## GSTU17 Glutathione S-transferase U17 in Arabidopsis thaliana [Q9FUS8]

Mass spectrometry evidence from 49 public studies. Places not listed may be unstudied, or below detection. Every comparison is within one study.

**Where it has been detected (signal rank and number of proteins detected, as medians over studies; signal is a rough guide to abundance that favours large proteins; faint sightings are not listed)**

whole plant [#1000 of 4600 (5 studies, 850 to 1800)]
rosette [#840 of 3100 (4 studies, 360 to 1300)]
leaf epidermis [#1000 of 3700 (1 study)]
shoot [#1200 of 4400 (5 studies, 950 to 4200)]
seed [#1600 of 7800 (1 study)]
seedling (Arabidopsis thaliana with Actinacidiphila cocklensis) [#960 of 2400 (1 study)]
leaf [#1100 of 2700 (12 studies, middle half 820 to 1300)]
seedling (Arabidopsis thaliana with Actinacidiphila bryophytorum) [#1000 of 2400 (1 study)]
seedling [#1400 of 4300 (17 studies, middle half 1100 to 1900)]
leaf epidermis (Arabidopsis thaliana with Fusarium graminearum) [#1300 of 3600 (1 study)]
root [#1800 of 4800 (3 studies, 1600 to 2400)]
cell suspension culture [#3400 of 4800 (1 study)]

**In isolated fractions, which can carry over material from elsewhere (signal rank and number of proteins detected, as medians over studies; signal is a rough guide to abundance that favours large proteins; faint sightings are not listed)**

leaf apoplast, apoplastic fluid (Arabidopsis thaliana with Albugo laibachii) [#500 of 2000 (1 study)]
cell suspension culture, soluble fraction [#1200 of 6000 (1 study)]
seed, monosomes [#1400 of 6300 (1 study)]
seed, polysomes [#1500 of 5300 (1 study)]

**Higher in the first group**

cold (5 °C, 7 days) in the dark vs 20 °C at standard light, both with dexamethasone — leaves of hydroponically grown Arabidopsis thaliana plants carrying dexamethasone-inducible Agrobacterium ipt (DEX:IPT) — 1.9x
8 h high light vs normal light — leaves of 5-week-old Arabidopsis thaliana Col-0 plants — 1.7x (n=4)
150 mM NaCl for 2 days vs untreated, in Col-0 — seedlings of Arabidopsis thaliana Col-0 — 2.7x (n=3)
rof1 rof2 double mutant vs wild type, both at 22 °C — rof1 rof2 double mutant Arabidopsis thaliana seedlings vs wild-type Arabidopsis thaliana seedlings — 2.1x (n=3)
proUBQ10::sfGFP-MfnG (OMY-producing) vs wild type — shoots of 14-day-old Arabidopsis thaliana seedlings grown on MS Gelzan plates — 1.7x (n=3)
light-grown vs dark-grown — Arabidopsis thaliana cell suspension cultures — 10x (n=4)
carbon starvation vs control with carbon, in atg5 knockout — Arabidopsis thaliana plants — 1.5x (n=4)

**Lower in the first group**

pNHP1 line vs wild type — leaves of 28-day-old Arabidopsis thaliana plants — 2.6x (n=3)
pNHP2 line vs wild type — leaves of 28-day-old Arabidopsis thaliana plants — 2.5x (n=3)
imbibed (48 h) vs freshly harvested seeds, polysomal fraction — seeds of Arabidopsis thaliana accession Col-0 — 5.3x (n=3)
imbibed (48 h) vs after-ripened seeds, monosomal fraction — seeds of Arabidopsis thaliana accession Cvi-0 — 2.4x (n=3)